GCN5-related N-acetyltransferase 7, chloroplastic (GNAT7) in Arabidopsis thaliana

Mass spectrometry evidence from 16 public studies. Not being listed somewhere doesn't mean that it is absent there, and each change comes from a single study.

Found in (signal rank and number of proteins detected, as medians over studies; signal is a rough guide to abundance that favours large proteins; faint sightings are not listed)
- rosette | no. 1500 of 2500 (1 study)
- seedling | no. 2700 of 5000 (8 studies, middle half 2300 to 2900)
- shoot | no. 3000 of 4400 (3 studies, 1200 to 3800)
- whole plant | no. 4700 of 7300 (2 studies, 2100 to 7300)

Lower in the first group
- combined high light and chilling stress (72 h) vs control conditions, in Col-0, in rosette leaves of Arabidopsis thaliana Col-0 plants: 1.5x (n=3)
- pNHP2 line vs wild type, in leaves of 28-day-old Arabidopsis thaliana plants: 1.8x (n=3)
- 150 mM NaCl for 2 days vs untreated, in Col-0, in seedlings of Arabidopsis thaliana Col-0: 3.8x (n=3)
- 150 mM NaCl for 2 days vs untreated, in bes1-D, in seedlings of Arabidopsis thaliana bes1-D mutant: 3.6x (n=3)
- nitrogen starvation vs control with nitrogen, in Arabidopsis thaliana Col-0 plants: quantified only in control (n=4)